== alpha-Tocopherol acetate ==

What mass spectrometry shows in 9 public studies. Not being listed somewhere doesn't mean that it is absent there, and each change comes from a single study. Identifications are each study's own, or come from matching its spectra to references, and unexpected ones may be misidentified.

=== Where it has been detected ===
cecal contents (Mus musculus) — 3 studies
colon contents (Mus musculus) — 2 studies
cecal contents (Mus musculus with Clostridioides difficile) — 1 study
feces (Mus musculus) — 1 study
small intestine contents (Mus musculus) — 1 study
cecum (Mus musculus with Escherichia coli) — 1 study
cecum (Mus musculus) — 1 study
blood plasma (Mus musculus) — 1 study
stomach contents (Mus musculus) — 1 study
proximal small intestine contents (Mus musculus) — 1 study
mid small intestine contents (Mus musculus) — 1 study
distal small intestine contents (Mus musculus) — 1 study
blood serum (Mus musculus) — 1 study

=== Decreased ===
caecal contents of adult male conventional C57BL/6J mice | restraint stress (collected 45 min later) vs naive | 1.7x (n=7)
caecal contents of adult male colonized germ-free C57BL/6J mice | restraint stress (collected 45 min later) vs naive | 1.7x (n=7)